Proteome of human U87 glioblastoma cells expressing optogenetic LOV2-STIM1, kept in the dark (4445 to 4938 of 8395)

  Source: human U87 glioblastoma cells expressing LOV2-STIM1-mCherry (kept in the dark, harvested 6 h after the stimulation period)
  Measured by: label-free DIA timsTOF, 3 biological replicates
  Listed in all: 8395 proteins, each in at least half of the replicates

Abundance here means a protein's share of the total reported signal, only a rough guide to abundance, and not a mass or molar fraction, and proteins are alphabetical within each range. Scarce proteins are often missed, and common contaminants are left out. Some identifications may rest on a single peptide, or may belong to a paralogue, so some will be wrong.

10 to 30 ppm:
  Acetoacetyl-CoA synthetase (AACS)
  Phospholipid-transporting ATPase ABCA1 (ABCA1)
  ATP-binding cassette sub-family C member 5 (ABCC5)
  BRISC complex subunit Abraxas 2 (ABRAXAS2)
  Short/branched chain specific acyl-CoA dehydrogenase, mitochondrial (ACADSB)
  Arf-GAP with coiled-coil, ANK repeat and PH domain-containing protein 2 (ACAP2)
  Prostatic acid phosphatase (ACP3)
  Protein argonaute-2 (AGO2)
  Aldo-keto reductase family 1 member C1 (AKR1C1)
  Dol-P-Man:Man(5)GlcNAc(2)-PP-Dol alpha-1,3-mannosyltransferase (ALG3)
  Dolichyl pyrophosphate Glc1Man9GlcNAc2 alpha-1,3-glucosyltransferase (ALG8)
  Centrosome-associated protein ALMS1 (ALMS1)
  Anaphase-promoting complex subunit 2 (ANAPC2)
  Anaphase-promoting complex subunit 5 (ANAPC5)
  Ankyrin repeat and IBR domain-containing protein 1 (ANKIB1)
  Ankyrin repeat domain-containing protein 27 (ANKRD27)
  Anoctamin-6 (ANO6)
  AP-4 complex subunit mu-1 (AP4M1)
  AP-5 complex subunit zeta-1 (AP5Z1)
  Amyloid beta A4 precursor protein-binding family B member 1-interacting protein (APBB1IP)
  DCC-interacting protein 13-alpha (APPL1)
  DCC-interacting protein 13-beta (APPL2)
  Arf-GAP with Rho-GAP domain, ANK repeat and PH domain-containing protein 3 (ARAP3)
  Rho GTPase-activating protein 10 (ARHGAP10)
  Rho GTPase-activating protein 12 (ARHGAP12)
  Rho GTPase-activating protein 24 (ARHGAP24)
  Rho guanine nucleotide exchange factor 10 (ARHGEF10)
  Rho guanine nucleotide exchange factor 18 (ARHGEF18)
  Damage-control phosphatase ARMT1 (ARMT1)
  Arylsulfatase L (ARSL)
  Tether containing UBX domain for GLUT4 (ASPSCR1)
  Autophagy-related protein 101 (ATG101)
  Cysteine protease ATG4B (ATG4B)
  Autophagy-related protein 9A (ATG9A)
  Atlastin-1 (ATL1)
  ATP synthase F(0) complex subunit j, mitochondrial (ATP5MJ)
  ATP synthase mitochondrial F1 complex assembly factor 2 (ATPAF2)
  Serine/threonine-protein kinase ATR (ATR)
  Transcriptional regulator ATRX (ATRX)
  Ataxin-7-like protein 1 (ATXN7L1)
  Ubiquitin carboxyl-terminal hydrolase BAP1 (BAP1)
  Bargin (BARGIN)
  Branched-chain alpha-ketoacid dehydrogenase kinase (BCKDK)
  B-cell lymphoma/leukemia 10 (BCL10)
  BEN domain-containing protein 4 (BEND4)
  BH3-interacting domain death agonist (BID)
  Nucleosome-remodeling factor subunit BPTF (BPTF)
  BRCA1-associated protein (BRAP)
  Integrator complex assembly factor BRAT1 (BRAT1)
  Bromodomain-containing protein 2 (BRD2)
  Bromodomain-containing protein 8 (BRD8)
  Seipin (BSCL2)
  18S rRNA (guanine-N(7))-methyltransferase (BUD23)
  Glycoprotein-N-acetylgalactosamine 3-beta-galactosyltransferase 1 (C1GALT1)
  Carbonic anhydrase 9 (CA9)
  Splicing factor Cactin (CACTIN)
  Guided entry of tail-anchored proteins factor CAMLG (CAMLG)
  Calmodulin-regulated spectrin-associated protein 1 (CAMSAP1)
  Chromobox protein homolog 8 (CBX8)
  Coiled-coil domain-containing protein 71L (CCDC71L)
  Cyclin-A2 (CCNA2)
  Cyclin-Y (CCNY)
  Copper chaperone for superoxide dismutase (CCS)
  Vacuolar fusion protein CCZ1 homolog B (CCZ1B)
  Cell division cycle protein 20 homolog (CDC20)
  Cell division cycle protein 23 homolog (CDC23)
  Anaphase-promoting complex subunit CDC26 (CDC26)
  Cell division cycle-associated protein 2 (CDCA2)
  Cerebellar degeneration-related protein 2-like (CDR2L)
  Centromere protein K (CENPK)
  Centromere protein N (CENPN)
  Centrosomal protein of 192 kDa (CEP192)
  Centrosomal protein of 55 kDa (CEP55)
  Centrosomal protein of 85 kDa (CEP85)
  Glutathione-specific gamma-glutamylcyclotransferase 2 (CHAC2)
  Chromatin assembly factor 1 subunit A (CHAF1A)
  Chromodomain-helicase-DNA-binding protein 9 (CHD9)
  Serine/threonine-protein kinase Chk1 (CHEK1)
  Choline kinase alpha (CHKA)
  Charged multivesicular body protein 1a (CHMP1A)
  Chondroitin sulfate synthase 2 (CHPF)
  Carbohydrate sulfotransferase 7 (CHST7)
  Chondroitin sulfate synthase 1 (CHSY1)
  Cytosolic iron-sulfur assembly component 2A (CIAO2A)
  Cytosolic iron-sulfur assembly component 2B (CIAO2B)
  Protein capicua homolog (CIC)
  Cytoskeleton-associated protein 2-like (CKAP2L)
  Cyclin-dependent kinases regulatory subunit 2 (CKS2)
  Battenin (CLN3)
  Polyribonucleotide 5'-hydroxyl-kinase Clp1 (CLP1)
  Claspin (CLSPN)
  CKLF-like MARVEL transmembrane domain-containing protein 6 (CMTM6)
  CCR4-NOT transcription complex subunit 11 (CNOT11)
  CCR4-NOT transcription complex subunit 2 (CNOT2)
  Ubiquinone biosynthesis O-methyltransferase, mitochondrial (COQ3)
  Heme A synthase COX15 (COX15)
  Cytochrome c oxidase subunit 7A2-like, mitochondrial (COX7A2L)
  Cytoplasmic polyadenylation element-binding protein 4 (CPEB4)
  Copine-8 (CPNE8)
  Peroxisomal carnitine O-octanoyltransferase (CROT)
  Chondroitin sulfate N-acetylgalactosaminyltransferase 2 (CSGALNACT2)
  Cysteine and glycine-rich protein 2 (CSRP2)
  Carboxy-terminal domain RNA polymerase II polypeptide A small phosphatase 1 (CTDSP1)
  Catenin alpha-2 (CTNNA2)
  Alpha-catulin (CTNNAL1)
  Cullin-5 (CUL5)
  Cullin-7 (CUL7)
  Spliceosome-associated protein CWC15 homolog (CWC15)
  Uncharacterized protein CXorf38 (CXorf38)
  Cytochrome P450 4V2 (CYP4V2)
  D-2-hydroxyglutarate dehydrogenase, mitochondrial (D2HGDH)
  DDB1- and CUL4-associated factor 1 (DCAF1)
  Serine/threonine-protein kinase DCLK1 (DCLK1)
  ATP-dependent RNA helicase DDX55 (DDX55)
  Deoxyguanosine kinase, mitochondrial (DGUOK)
  Deoxyhypusine synthase (DHPS)
  Short-chain dehydrogenase/reductase 3 (DHRS3)
  Probable ATP-dependent RNA helicase DHX34 (DHX34)
  Probable ATP-dependent RNA helicase DHX35 (DHX35)
  Protein diaphanous homolog 3 (DIAPH3)
  Divergent protein kinase domain 1A (DIPK1A)
  Myotonin-protein kinase (DMPK)
  DnaJ homolog subfamily C member 16 (DNAJC16)
  2-(3-amino-3-carboxypropyl)histidine synthase subunit 1 (DPH1)
  2-(3-amino-3-carboxypropyl)histidine synthase subunit 2 (DPH2)
  Dipeptidyl peptidase 4 (DPP4)
  Dihydropyrimidinase-related protein 4 (DPYSL4)
  Dysbindin (DTNBP1)
  Dual specificity protein phosphatase 23 (DUSP23)
  Segment polarity protein dishevelled homolog DVL-2 (DVL2)
  Cytoplasmic dynein 2 intermediate chain 2 (DYNC2I2)
  Eukaryotic elongation factor 2 kinase (EEF2K)
  Histone-lysine N-methyltransferase EHMT1 (EHMT1)
  Histone-lysine N-methyltransferase EHMT2 (EHMT2)
  Bis(5'-adenosyl)-triphosphatase ENPP4 (ENPP4)
  DNA repair endonuclease XPF (ERCC4)
  Steroid hormone receptor ERR1 (ESRRA)
  Exostosin-2 (EXT2)
  Exostosin-like 3 (EXTL3)
  Coagulation factor X (F10)
  Protein FAM133B (FAM133B)
  Protein FAM32A (FAM32A)
  F-box only protein 38 (FBXO38)
  Farnesyl pyrophosphate synthase (FDPS)
  Polyphosphoinositide phosphatase (FIG4)
  Acyl-coenzyme A diphosphatase FITM2 (FITM2)
  Peptidyl-prolyl cis-trans isomerase FKBP11 (FKBP11)
  Peptidyl-prolyl cis-trans isomerase FKBP5 (FKBP5)
  Ketosamine-3-kinase (FN3KRP)
  Forkhead box protein K2 (FOXK2)
  FERM domain-containing protein 4A (FRMD4A)
  FUN14 domain-containing protein 1 (FUNDC1)
  Lysosomal alpha-glucosidase (GAA)
  Intron Large complex component GCFC2 (GCFC2)
  Lysophospholipase D GDPD3 (GDPD3)
  Guided entry of tail-anchored proteins factor 1 (GET1)
  GDP-L-fucose synthase (GFUS)
  ADP-ribosylation factor-binding protein GGA2 (GGA2)
  Glutathione hydrolase 7 (GGT7)
  DNA replication complex GINS protein PSF3 (GINS3)
  Golgi-associated plant pathogenesis-related protein 1 (GLIPR2)
  Glomulin (GLMN)
  Guanine nucleotide-binding protein G(I)/G(S)/G(O) subunit gamma-2 (GNG2)
  Glycerol-3-phosphate acyltransferase 4 (GPAT4)
  Glypican-6 (GPC6)
  GPN-loop GTPase 3 (GPN3)
  Protein GPR107 (GPR107)
  G-protein coupled receptor 176 (GPR176)
  Integral membrane protein GPR180 (GPR180)
  General transcription factor 3C polypeptide 2 (GTF3C2)
  HEAT repeat-containing protein 5B (HEATR5B)
  Hypoxia-inducible factor 1-alpha inhibitor (HIF1AN)
  Huntingtin-interacting protein 1-related protein (HIP1R)
  Protein HIRA (HIRA)
  Hexokinase HKDC1 (HKDC1)
  Homer protein homolog 3 (HOMER3)
  BLOC-2 complex member HPS3 (HPS3)
  Huntingtin (HTT)
  Iron-sulfur cluster assembly factor IBA57, mitochondrial (IBA57)
  Protein-S-isoprenylcysteine O-methyltransferase (ICMT)
  Interferon-induced protein 44 (IFI44)
  Intraflagellar transport protein 22 homolog (IFT22)
  Protein IMPACT (IMPACT)
  Inositol polyphosphate 1-phosphatase (INPP1)
  Inositol polyphosphate 5-phosphatase K (INPP5K)
  Phosphatidylinositol 3,4,5-trisphosphate 5-phosphatase 2 (INPPL1)
  Integrator complex subunit 5 (INTS5)
  Interleukin-1 receptor-associated kinase 1 (IRAK1)
  Interferon regulatory factor 2-binding protein 1 (IRF2BP1)
  Interferon regulatory factor 2-binding protein 2 (IRF2BP2)
  Ubiquitin-like protein ISG15 (ISG15)
  Integrin beta-2 (ITGB2)
  Inositol-tetrakisphosphate 1-kinase (ITPK1)
  Inositol 1,4,5-trisphosphate-gated calcium channel ITPR2 (ITPR2)
  Probable JmjC domain-containing histone demethylation protein 2C (JMJD1C)
  Katanin p60 ATPase-containing subunit A1 (KATNA1)
  Keratinocyte-associated transmembrane protein 2 (KCT2)
  BTB/POZ domain-containing protein KCTD4 (KCTD4)
  BTB/POZ domain-containing protein KCTD5 (KCTD5)
  Lysine-specific demethylase 6A (KDM6A)
  Protein KHNYN (KHNYN)
  Kinesin-like protein KIF20A (KIF20A)
  Kinesin-like protein KIF20B (KIF20B)
  Kinesin-like protein KIF3B (KIF3B)
  Protein KTI12 homolog (KTI12)
  LanC-like protein 2 (LANCL2)
  Lysosomal-associated transmembrane protein 4A (LAPTM4A)
  LIM domain-containing protein 1 (LIMD1)
  Lon protease homolog 2, peroxisomal (LONP2)
  Lysophosphatidic acid receptor 1 (LPAR1)
  Lipopolysaccharide-responsive and beige-like anchor protein (LRBA)
  Limbic system-associated membrane protein (LSAMP)
  U6 snRNA-associated Sm-like protein LSm1 (LSM1)
  Protein LSM14 homolog A (LSM14A)
  U6 snRNA-associated Sm-like protein LSm6 (LSM6)
  LYR motif-containing protein 1 (LYRM1)
  LYR motif-containing protein 2 (LYRM2)
  LysM and putative peptidoglycan-binding domain-containing protein 3 (LYSMD3)
  Transcription factor MafG (MAFG)
  Glycoprotein endo-alpha-1,2-mannosidase (MANEA)
  Mitogen-activated protein kinase kinase kinase 6 (MAP3K6)
  MAP7 domain-containing protein 3 (MAP7D3)
  Mitogen-activated protein kinase 9 (MAPK9)
  Microtubule-associated protein RP/EB family member 2 (MAPRE2)
  Membrane-bound glycerophospholipid O-acyltransferase 2 (MBOAT2)
  Cell surface glycoprotein MUC18 (MCAM)
  Magnesium-dependent phosphatase 1 (MDP1)
  Methyl-CpG-binding protein 2 (MECP2)
  Mediator of RNA polymerase II transcription subunit 20 (MED20)
  Mediator of RNA polymerase II transcription subunit 21 (MED21)
  Mediator of RNA polymerase II transcription subunit 22 (MED22)
  Mediator of RNA polymerase II transcription subunit 9 (MED9)
  RNA N(6)-adenosine-methyltransferase METTL16 (METTL16)
  rRNA N(6)-adenosine-methyltransferase METTL5 (METTL5)
  Molybdate-anion transporter (MFSD5)
  MAX gene-associated protein (MGA)
  Ubiquitin carboxyl-terminal hydrolase MINDY-3 (MINDY3)
  GATOR2 complex protein MIOS (MIOS)
  Protein AF1q (MLLT11)
  ER membrane protein complex subunit 5 (MMGT1)
  Adenylyltransferase and sulfurtransferase MOCS3 (MOCS3)
  MORC family CW-type zinc finger protein 3 (MORC3)
  3-mercaptopyruvate sulfurtransferase (MPST)
  Mitochondrial inner membrane protein Mpv17 (MPV17)
  Maestro heat-like repeat-containing protein family member 1 (MROH1)
  Large ribosomal subunit protein uL2m (MRPL2)
  Small ribosomal subunit protein uS12m (MRPS12)
  Small ribosomal subunit protein mS25 (MRPS25)
  Small ribosomal subunit protein mS26 (MRPS26)
  Protein misato homolog 1 (MSTO1)
  Microtubule cross-linking factor 2 (MTCL2)
  Transcription termination factor 3, mitochondrial (MTERF3)
  Phosphatidylinositol-3,5-bisphosphate 3-phosphatase MTMR6 (MTMR6)
  Poly(A) RNA polymerase, mitochondrial (MTPAP)
  Peptide chain release factor 1-like, mitochondrial (MTRF1L)
  Myeloid differentiation primary response protein MyD88 (MYD88)
  Unconventional myosin-Id (MYO1D)
  H/ACA ribonucleoprotein complex non-core subunit NAF1 (NAF1)
  Asparaginyl-tRNA synthetase (NARS2)
  Nuclear receptor corepressor 1 (NCOR1)
  Neogenin (NEO1)
  Non-homologous end-joining factor 1 (NHEJ1)
  NHS-like protein 3 (NHSL3)
  Nipped-B-like protein (NIPBL)
  NF-kappa-B inhibitor-interacting Ras-like protein 1 (NKIRAS1)
  Glycylpeptide N-tetradecanoyltransferase 2 (NMT2)
  Atrial natriuretic peptide receptor 2 (NPR2)
  Histone-lysine N-methyltransferase NSD3 (NSD3)
  Kinetochore-associated protein NSL1 homolog (NSL1)
  Non-structural maintenance of chromosomes element 4 homolog A (NSMCE4A)
  Nuclear ubiquitous casein and cyclin-dependent kinase substrate 1 (NUCKS1)
  Diphosphoinositol polyphosphate phosphohydrolase 1 (NUDT3)
  ADP-ribose glycohydrolase OARD1 (OARD1)
  Inositol polyphosphate 5-phosphatase OCRL (OCRL)
  Origin recognition complex subunit 3 (ORC3)
  Origin recognition complex subunit 4 (ORC4)
  Oxysterol-binding protein-related protein 10 (OSBPL10)
  Oxysterol-binding protein-related protein 6 (OSBPL6)
  tRNA N6-adenosine threonylcarbamoyltransferase (OSGEP)
  Osteopetrosis-associated transmembrane protein 1 (OSTM1)
  OTU domain-containing protein 4 (OTUD4)
  OTU domain-containing protein 7B (OTUD7B)
  Ubiquitin thioesterase otulin (OTULIN)
  Oxidoreductase NAD-binding domain-containing protein 1 (OXNAD1)
  P2X purinoceptor 4 (P2RX4)
  Endoplasmic reticulum protein SC65 (P3H4)
  Protein PALS1 (PALS1)
  Partitioning defective 6 homolog alpha (PARD6A)
  Pericentrin (PCNT)
  Programmed cell death 1 ligand 2 (PDCD1LG2)
  Programmed cell death protein 2-like (PDCD2L)
  Peptide deformylase, mitochondrial (PDF)
  Peroxisomal biogenesis factor 3 (PEX3)
  6-phosphofructo-2-kinase/fructose-2,6-bisphosphatase 3 (PFKFB3)
  Pyroglutamyl-peptidase 1 (PGPEP1)
  Pleckstrin homology-like domain family B member 2 (PHLDB2)
  Phosphatidylinositol 4-kinase beta (PI4KB)
  Phosphatidylinositol 3-kinase regulatory subunit alpha (PIK3R1)
  Phosphatidylserine decarboxylase proenzyme, mitochondrial (PISD)
  Pleckstrin homology domain-containing family A member 2 (PLEKHA2)
  Pleckstrin homology domain-containing family F member 1 (PLEKHF1)
  Phosphomannomutase 1 (PMM1)
  Mismatch repair endonuclease PMS2 (PMS2)
  Patatin-like phospholipase domain-containing protein 2 (PNPLA2)
  Calcium-independent phospholipase A2-gamma (PNPLA8)
  DNA-directed RNA polymerases I and III subunit RPAC2 (POLR1D)
  DNA-directed RNA polymerase I subunit RPA49 (POLR1E)
  DNA-directed RNA polymerase II subunit RPB11-a (POLR2J)
  DNA-directed RNA polymerase III subunit RPC1 (POLR3A)
  Nuclear envelope pore membrane protein POM 121C (POM121C)
  POU domain, class 2, transcription factor 1 (POU2F1)
  Protein phosphatase inhibitor 2 (PPP1R2)
  Serine/threonine-protein phosphatase 2A 56 kDa regulatory subunit beta isoform (PPP2R5B)
  Calcineurin subunit B type 1 (PPP3R1)
  Protease-associated domain-containing protein 1 (PRADC1)
  Phosphatidylinositol 3,4,5-trisphosphate-dependent Rac exchanger 1 protein (PREX1)
  5'-AMP-activated protein kinase subunit beta-1 (PRKAB1)
  5'-AMP-activated protein kinase subunit gamma-2 (PRKAG2)
  PH and SEC7 domain-containing protein 3 (PSD3)
  Phosphatidylserine synthase 2 (PTDSS2)
  Prostaglandin reductase 3 (PTGR3)
  Prostaglandin G/H synthase 2 (PTGS2)
  Protein tyrosine phosphatase type IVA 1 (PTP4A1)
  Pentraxin-related protein PTX3 (PTX3)
  Poliovirus receptor (PVR)
  Glutamine and serine-rich protein 1 (QSER1)
  R3H domain-containing protein 1 (R3HDM1)
  Ras-related protein Rab-20 (RAB20)
  Rab GTPase-binding effector protein 1 (RABEP1)
  Rab GTPase-binding effector protein 2 (RABEP2)
  Ras-related protein Rap-2a (RAP2A)
  Rap guanine nucleotide exchange factor 6 (RAPGEF6)
  Serine hydrolase RBBP9 (RBBP9)
  Receptor expression-enhancing protein 4 (REEP4)
  RAB11-binding protein RELCH (RELCH)
  RalBP1-associated Eps domain-containing protein 1 (REPS1)
  DNA-binding protein RFX5 (RFX5)
  Ral guanine nucleotide dissociation stimulator-like 2 (RGL2)
  2-iminobutanoate/2-iminopropanoate deaminase (RIDA)
  GTP-binding protein Rit1 (RIT1)
  RecQ-mediated genome instability protein 2 (RMI2)
  Ribonuclease T2 (RNASET2)
  E3 ubiquitin-protein ligase RNF167 (RNF167)
  E3 ubiquitin-protein ligase RNF170 (RNF170)
  Reactive oxygen species modulator 1 (ROMO1)
  Ribosome production factor 1 (RPF1)
  Ribosomal protein S6 kinase alpha-1 (RPS6KA1)
  Mitochondrial mRNA pseudouridine synthase RPUSD3 (RPUSD3)
  Lysine-specific demethylase 9 (RSBN1)
  Remodeling and spacing factor 1 (RSF1)
  Runt-related transcription factor 3 (RUNX3)
  Thialysine N-epsilon-acetyltransferase (SAT2)
  Protein strawberry notch homolog 1 (SBNO1)
  Selenocysteine lyase (SCLY)
  Secernin-3 (SCRN3)
  Selenocysteine insertion sequence-binding protein 2-like (SECISBP2L)
  Selenoprotein F (SELENOF)
  Selenoprotein H (SELENOH)
  Sentrin-specific protease 1 (SENP1)
  Glia-derived nexin (SERPINE2)
  Vesicle transport protein SFT2C (SFT2D3)
  SH2B adapter protein 3 (SH2B3)
  SH2 domain-containing protein 4A (SH2D4A)
  Sharpin (SHARPIN)
  Serine hydroxymethyltransferase, cytosolic (SHMT1)
  Excitatory amino acid transporter 1 (SLC1A3)
  Mitochondrial ornithine transporter 1 (SLC25A15)
  Peroxisomal membrane protein PMP34 (SLC25A17)
  Mitochondrial carnitine/acylcarnitine carrier protein (SLC25A20)
  Mitochondrial adenyl nucleotide antiporter SLC25A25 (SLC25A25)
  Kidney mitochondrial carrier protein 1 (SLC25A30)
  Solute carrier family 25 member 32 (SLC25A32)
  Mitochondrial glutathione transporter SLC25A40 (SLC25A40)
  Equilibrative nucleoside transporter 1 (SLC29A1)
  Zinc transporter 6 (SLC30A6)
  Zinc transporter 7 (SLC30A7)
  Acetyl-coenzyme A transporter 1 (SLC33A1)
  Sodium-coupled neutral amino acid transporter 7 (SLC38A7)
  Schlafen family member 11 (SLFN11)
  Mothers against decapentaplegic homolog 4 (SMAD4)
  SWI/SNF-related matrix-associated actin-dependent regulator of chromatin subfamily D member 1 (SMARCD1)
  Structural maintenance of chromosomes protein 6 (SMC6)
  Essential MCU regulator, mitochondrial (SMDT1)
  Telomerase-binding protein EST1A (SMG6)
  Protein-lysine N-trimethyltransferase SMYD5 (SMYD5)
  Synaptosomal-associated protein 47 (SNAP47)
  Sorting nexin-11 (SNX11)
  Sorting nexin-30 (SNX30)
  Protein spire homolog 1 (SPIRE1)
  Testican-1 (SPOCK1)
  SLIT-ROBO Rho GTPase-activating protein 2 (SRGAP2)
  Sushi repeat-containing protein SRPX (SRPX)
  Double-stranded RNA-binding protein Staufen homolog 2 (STAU2)
  Serine/threonine-protein kinase 25 (STK25)
  Transcription initiation protein SPT3 homolog (SUPT3H)
  Rho GTPase-activating protein SYDE1 (SYDE1)
  Pre-mRNA-splicing factor SYF2 (SYF2)
  Synergin gamma (SYNRG)
  Transcriptional adapter 2-beta (TADA2B)
  Transcription initiation factor TFIID subunit 12 (TAF12)
  Transcription initiation factor TFIID subunit 3 (TAF3)
  Transcription initiation factor TFIID subunit 6 (TAF6)
  Transcription initiation factor TFIID subunit 7 (TAF7)
  Tax1-binding protein 1 (TAX1BP1)
  TBC1 domain family member 10A (TBC1D10A)
  Testis-expressed protein 30 (TEX30)
  Transforming growth factor beta-1 proprotein (TGFB1)
  Protein THEMIS2 (THEMIS2)
  Mitochondrial import inner membrane translocase subunit Tim21 (TIMM21)
  Translation machinery-associated protein 16 (TMA16)
  Protein TMED8 (TMED8)
  Porimin (TMEM123)
  Transmembrane protein 128 (TMEM128)
  Transmembrane protein 209 (TMEM209)
  Transmembrane protein 231 (TMEM231)
  Mechanosensitive cation channel TMEM63A (TMEM63A)
  Trimethyllysine dioxygenase, mitochondrial (TMLHE)
  Thiol S-methyltransferase TMT1A (TMT1A)
  Tonsoku-like protein (TONSL)
  Protein-tyrosine sulfotransferase 2 (TPST2)
  TNF receptor-associated factor 6 (TRAF6)
  Trafficking protein particle complex subunit 4 (TRAPPC4)
  Trafficking protein particle complex subunit 5 (TRAPPC5)
  Trafficking protein particle complex subunit 6B (TRAPPC6B)
  Tripartite motif-containing protein 16 (TRIM16)
  Transcription intermediary factor 1-alpha (TRIM24)
  Tripartite motif-containing protein 3 (TRIM3)
  E3 ubiquitin-protein ligase TRIM4 (TRIM4)
  E3 ubiquitin-protein ligase TRIM47 (TRIM47)
  tRNA dimethylallyltransferase (TRIT1)
  Mitochondrial tRNA-specific 2-thiouridylase 1 (TRMU)
  Zinc finger transcription factor Trps1 (TRPS1)
  Hamartin (TSC1)
  TSC22 domain family protein 4 (TSC22D4)
  Tetratricopeptide repeat protein 17 (TTC17)
  Tetratricopeptide repeat protein 19, mitochondrial (TTC19)
  Tetratricopeptide repeat protein 39C (TTC39C)
  Golgi apparatus membrane protein TVP23 homolog B (TVP23B)
  Thioredoxin domain-containing protein 15 (TXNDC15)
  Thioredoxin-like protein 4A (TXNL4A)
  Thioredoxin-like protein 4B (TXNL4B)
  Ubiquitin-conjugating enzyme E2 J2 (UBE2J2)
  Ubiquitin conjugation factor E4 B (UBE4B)
  UbiA prenyltransferase domain-containing protein 1 (UBIAD1)
  Ceramide glucosyltransferase (UGCG)
  UDP-glucose:glycoprotein glucosyltransferase 2 (UGGT2)
  E3 ubiquitin-protein ligase UHRF2 (UHRF2)
  BRCA1-A complex subunit RAP80 (UIMC1)
  Up-regulator of cell proliferation (URGCP)
  Ubiquitin carboxyl-terminal hydrolase 13 (USP13)
  Ubiquitin carboxyl-terminal hydrolase 32 (USP32)
  Ubiquitin carboxyl-terminal hydrolase 36 (USP36)
  Valine--tRNA ligase, mitochondrial (VARS2)
  Versican core protein (VCAN)
  Vacuole membrane protein 1 (VMP1)
  Vacuolar protein sorting-associated protein 26B (VPS26B)
  Vacuolar protein sorting-associated protein 37A (VPS37A)
  Syndetin (VPS50)
  Vacuolar protein sorting-associated protein 52 homolog (VPS52)
  WD repeat-containing protein 81 (WDR81)
  WD repeat-containing protein 89 (WDR89)
  Wee1-like protein kinase (WEE1)
  WAS/WASL-interacting protein family member 1 (WIPF1)
  Telomerase Cajal body protein 1 (WRAP53)
  E3 ubiquitin-protein ligase XIAP (XIAP)
  Exportin-6 (XPO6)
  Protein YIF1B (YIF1B)
  Splicing factor YJU2 (YJU2)
  Transcription factor YY2 (YY2)
  Zinc finger and BTB domain-containing protein 21 (ZBTB21)
  Protein archease (ZBTB8OS)
  Zinc finger C2HC domain-containing protein 1A (ZC2HC1A)
  Zinc finger CCCH domain-containing protein 13 (ZC3H13)
  Zinc finger CCCH domain-containing protein 7A (ZC3H7A)
  Zinc finger CCHC domain-containing protein 9 (ZCCHC9)
  Zinc finger E-box-binding homeobox 2 (ZEB2)
  Zinc finger C3H1 domain-containing protein (ZFC3H1)
  Zinc finger FYVE domain-containing protein 16 (ZFYVE16)
  Abscission/NoCut checkpoint regulator (ZFYVE19)
  Zinc finger FYVE domain-containing protein 21 (ZFYVE21)
  Zinc finger CCCH-type with G patch domain-containing protein (ZGPAT)
  Zinc finger MIZ domain-containing protein 1 (ZMIZ1)
  MYND-type zinc finger-containing chromatin reader ZMYND8 (ZMYND8)
  Uncharacterized protein ZNF22-AS1 (ZNF22-AS1)
  Zinc finger protein 24 (ZNF24)
  Zinc finger protein 281 (ZNF281)
  Zinc finger protein 318 (ZNF318)
  Zinc finger protein 330 (ZNF330)
  Zinc finger protein 512B (ZNF512B)
  Zinc finger protein 593 (ZNF593)
  E3 ubiquitin-protein ligase ZNF598 (ZNF598)
  Zinc finger protein 687 (ZNF687)
  Zinc finger protein 787 (ZNF787)
  Outer kinetochore KNL1 complex subunit ZWINT (ZWINT)